**TRNAU1AP (tRNA selenocysteine 1-associated protein 1) in Homo sapiens**

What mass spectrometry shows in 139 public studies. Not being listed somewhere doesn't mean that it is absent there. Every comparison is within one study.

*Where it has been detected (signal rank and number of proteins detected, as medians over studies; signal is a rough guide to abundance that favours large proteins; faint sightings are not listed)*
- IMR-90 cells; rank 620 of 7500 (1 study)
- SaOS-2 cells; rank 1900 of 5400 (2 studies, 1800 to 2000)
- neurons; rank 2200 of 5800 (1 study)
- double-positive cells; rank 2400 of 5800 (1 study)
- Merkel cell carcinoma xenograft tumor (Homo sapiens with Mus musculus); rank 3600 of 11000 (1 study)
- prostate cancer cells; rank 3500 of 9600 (1 study)
- iPSC-derived dopaminergic neurons; rank 3600 of 8800 (1 study)
- DAOY cells; rank 3200 of 7000 (1 study)
- Hs 578T cells; rank 2900 of 5500 (1 study)
- T-ALL cells; rank 3600 of 7500 (1 study)
- T47D cells; rank 2900 of 4800 (1 study)
- MCF-7 cells; rank 3400 of 6600 (3 studies, 3000 to 5400)
- BT-549 cells; rank 2900 of 4800 (1 study)
- 22Rv1 cells; rank 3400 of 6100 (2 studies, 2700 to 4100)
- MIA PaCa-2 cells; rank 3900 of 7800 (2 studies, 3700 to 4100)
- GP2d cells; rank 3600 of 6200 (1 study)
- lymphoma cell lines; rank 4400 of 9100 (1 study)
- soleus muscle; rank 3500 of 5800 (1 study)
- NCI-H1568 cells; rank 4000 of 7200 (1 study)
- mobilized peripheral blood CD34+ cells; rank 4300 of 8300 (1 study)
- A549 cells; rank 4200 of 8000 (2 studies, 3800 to 4700)
- U2OS cells; rank 4000 of 7000 (4 studies, 2800 to 5900)
- OCI-Ly1 cells; rank 4300 of 7900 (1 study)
- CD4+CCR6+ T cells; rank 3400 of 5000 (1 study)
- tumor; rank 3800 of 6200 (1 study)
- induced pluripotent stem cells; rank 4300 of 8000 (4 studies, 3600 to 5000)
- NALM-6 cells; rank 4400 of 8100 (1 study)
- embryonic stem cells; rank 4500 of 8400 (2 studies, 4200 to 4900)
- SW480 cells; rank 4100 of 6800 (2 studies, 2900 to 5300)
- QBI-293 cells; rank 4100 of 7000 (1 study)
- THP-1 macrophages; rank 4200 of 7100 (1 study)
- leukemic stem/progenitor cells; rank 4400 of 7800 (1 study)
- K562 cells; rank 4200 of 7100 (5 studies, 3500 to 4900)
- memory T cells; rank 3700 of 5500 (1 study)
- THP-1 macrophages (Homo sapiens with Vaccinia virus); rank 4300 of 7200 (1 study)
- NCI-H929 cells; rank 4700 of 8500 (1 study)
- HEK293 cells; rank 4400 of 7700 (13 studies, middle half 4100 to 5300)
- fibroblasts (Homo sapiens with Human betaherpesvirus 5); rank 4200 of 6900 (1 study)
- neural progenitor cells; rank 4300 of 7300 (3 studies, 3000 to 4700)
- A2780 cells; rank 4500 of 7600 (2 studies, 3800 to 5100)
- cervical squamous cell carcinoma cells; rank 4100 of 6300 (1 study)
- HEK293T cells; rank 4400 of 7400 (11 studies, middle half 4200 to 4900)
- JJN-3 cells; rank 4800 of 8400 (1 study)
- SK-MEL-28 cells; rank 5400 of 11000 (1 study)
- AML cells; rank 4200 of 6600 (1 study)
- glioblastoma cells; rank 4400 of 7200 (1 study)
- HUVEC; rank 4200 of 6500 (1 study)
- embryoid bodies; rank 4500 of 7200 (1 study)
- ARPE-19 cells; rank 4800 of 8300 (1 study)
- HAP1 cells; rank 4600 of 7400 (4 studies, 4500 to 6600)
- BT-474 cells; rank 4600 of 7300 (2 studies, 2700 to 6400)
- GSC456 glioblastoma stem cells; rank 4500 of 7000 (1 study)
- trophectoderm-like cells; rank 5100 of 8600 (1 study)
- H460 cells; rank 4400 of 6500 (1 study)
- induced neurons; rank 4900 of 8000 (2 studies, 3900 to 5800)
- cerebral organoids; rank 4800 of 7800 (1 study)
- OVCAR-8 cells; rank 4500 of 6600 (1 study)
- SKOV3-IP1 cells; rank 4400 of 6300 (1 study)
- SW1463 cells; rank 5100 of 8600 (1 study)
- iPSC-derived cardiac cells; rank 4600 of 6800 (1 study)
- A549 cells (Homo sapiens with Influenza A virus); rank 5200 of 8800 (2 studies, 4400 to 6000)
- TEX cells; rank 4600 of 6800 (1 study)
- mesangial cells; rank 4700 of 6800 (1 study)
- PANC-1 cells; rank 5100 of 8200 (2 studies, 5000 to 5200)
- MDA-MB-468 cells; rank 5900 of 11000 (1 study)
- MM.1S cells; rank 4700 of 7000 (3 studies, 4700 to 5000)
- Huh7 cells; rank 5900 of 11000 (1 study)
- SH-SY5Y cells; rank 5500 of 9000 (6 studies, 5300 to 6500)
- Jurkat cells; rank 4900 of 7100 (2 studies, 4400 to 5300)
- RC-K8 cells; rank 5100 of 7800 (1 study)
- fibroblasts; rank 4900 of 7200 (2 studies, 4600 to 5200)
- MAST109 cells; rank 5500 of 8700 (1 study)
- U937 cells; rank 5000 of 7300 (1 study)
- A375 cells; rank 5300 of 8000 (2 studies)
- BT-20 cells; rank 5400 of 8100 (1 study)
- 1321N1 cells; rank 6300 of 11000 (1 study)
- HCT116 cells; rank 5600 of 8300 (7 studies, 1400 to 6200)
- LS180 cells; rank 6500 of 11000 (1 study)
- Mast97 cells; rank 5800 of 8700 (1 study)
- HEK293 Flp-In cells; rank 5800 of 8400 (1 study)
- D283 Med cells; rank 6200 of 9600 (1 study)
- KCNR cells; rank 6000 of 8700 (1 study)
- T-REx-293 cells; rank 6200 of 8900 (1 study)
- colorectal tumor; rank 6600 of 10000 (1 study)
- DLD-1 cells; rank 6400 of 9300 (2 studies, 6200 to 6500)
- NCI-H660 cells; rank 6600 of 9500 (1 study)

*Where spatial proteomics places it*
- nucleosol; HCC827 cells, MCF7 cells, NCI-H322 cells
- nucleus; NCI-H1568 cells, NCI-H2009 cells, NCI-H727 cells
- cytosol; U2OS cells, HEK293 cells

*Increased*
- PeS-9 (4 µM, 48 h) vs DMSO vehicle [human 22Rv1 prostate cancer cells]: quantified only in PeS-9 48 h (n=3)
- prototypic OROV BeAn infection vs mock [brain organoids derived from human induced pluripotent stem cells]: 1.6× (n=3)
- embryoid bodies vs iPSCs [embryoid bodies differentiated from human hi12 iPSCs vs human hi12 induced pluripotent stem cells]: 1.7× (n=3)
- AAV5 triple transfection (72 h) vs mock transfection [human FreeStyle 293-F (HEK293) suspension cells]: 1.7× (n=3)
- day 4 vs day 0 of neuronal differentiation [H9 human embryonic stem cells differentiating into induced neurons by NGN2 induction]: 1.4× (n=2)
- day 6 vs day 0 of neuronal differentiation [H9 human embryonic stem cells differentiating into induced neurons by NGN2 induction]: 1.5× (n=2)
- day 8 vs day 0 of neuronal differentiation [H9 human embryonic stem cells differentiating into induced neurons by NGN2 induction]: 1.5× (n=2)
- day 10 vs day 0 of neuronal differentiation [H9 human embryonic stem cells differentiating into induced neurons by NGN2 induction]: 1.5× (n=2)
- day 12 vs day 0 of neuronal differentiation [H9 human embryonic stem cells differentiating into induced neurons by NGN2 induction]: 1.4× (n=2)
- iPSC 201B7 vs parental dermal fibroblasts [human induced pluripotent stem cells 201B7 vs human dermal fibroblasts HDF1388 in culture]: 2.9× (n=3)
- prostratin vs untreated [human U937 promonocytic cells]: 1.3× (n=3)

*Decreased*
- serum starvation (0.01% FBS, 1 day) vs complete medium [proliferative early-passage human IMR90 lung fibroblasts]: 1.6× (n=3)
- ATG12 knockout vs wild type [day-12 induced neurons derived from human H9 embryonic stem cells]: 1.4× (n=3)
- day 14 of neuronal differentiation vs undifferentiated iPSCs [human KOLF2.1J iPSCs differentiated into neurons in culture]: 2× (n=5)
- day 21 of neuronal differentiation vs undifferentiated iPSCs [human KOLF2.1J iPSCs differentiated into neurons in culture]: 2× (n=5)
- day 7 of differentiation vs day 0 iPSCs [human Ff-I01 iPSCs differentiated into hepatocyte-like cells in 2D culture]: 1.8× (n=3)
- day 9 of differentiation vs day 0 iPSCs [human Ff-I01 iPSCs differentiated into hepatocyte-like cells in 2D culture]: 1.5× (n=3)
- day 11 of differentiation vs day 0 iPSCs [human Ff-I01 iPSCs differentiated into hepatocyte-like cells in 2D culture]: 1.6× (n=3)
- day 13 of differentiation vs day 0 iPSCs [human Ff-I01 iPSCs differentiated into hepatocyte-like cells in 2D culture]: 2.5× (n=3); this study has 2 more such comparisons
- heat shock (0 h recovery) vs mock shock [NP-40-soluble proteins of human K562 cells]: 1.7× (n=3)
- heat shock (1 h recovery) vs mock shock [NP-40-soluble proteins of human K562 cells]: 1.6× (n=3)
- heat shock (2 h recovery) vs mock shock [NP-40-soluble proteins of human K562 cells]: 1.6× (n=3)
- 10 nM R1881 vs ethanol vehicle [human LNCaP cells grown in charcoal-stripped serum medium]: 1.6× (n=3)
- E14 (1 µM, 18 h) vs DMSO [human MM.1S multiple myeloma cells]: 1.9× (n=4)
- IFN-γ (48 h) vs no IFN-γ, both with negative control siRNA [human NCI-H1944 lung adenocarcinoma cells]: 1.5× (n=3)
- day 59 duct-like organoids vs day 13 pancreatic progenitors [pancreatic cells differentiated in vitro from human embryonic stem cell line HUES8]: 1.5× (n=3)
- day 18 vs day 0 of neuronal induction, 2D culture [human ReNcell neural stem cells differentiated into neurons]: 1.5× (n=2)
- differentiation for 10 days vs undifferentiated, wild type [human SH-SY5Y neuroblastoma cells]: 1.6× (n=3)
- 500 nM decitabine vs untreated [human SKOV3-IP1 ovarian cancer cells]: 2.2× (n=3)

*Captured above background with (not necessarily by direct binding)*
- EZH2 pull-down vs IgG control [anti-EZH2 pull-downs from human DIPG007 diffuse midline glioma cells vs anti-IgG control pull-downs from human DIPG007 diffuse midline glioma cells]: quantified only in EZH2 IP (n=3)
- probe BG137 pull-down vs control beads [streptavidin bead pull-downs from lysate of human INA-6 myeloma cells]: quantified only in probe BG137 (n=3)

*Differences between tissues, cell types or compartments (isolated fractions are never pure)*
- nucleus vs whole cell input [human neural stem cells]: 1.6× lower (n=4)
- nucleus vs cytosol [human neural stem cells]: 1.7× lower (n=4)
- hSYN1::dTomato+ neurons vs SOX2::EGFP+ progenitors at day 40 [Homo sapiens]: 1.6× higher (n=3)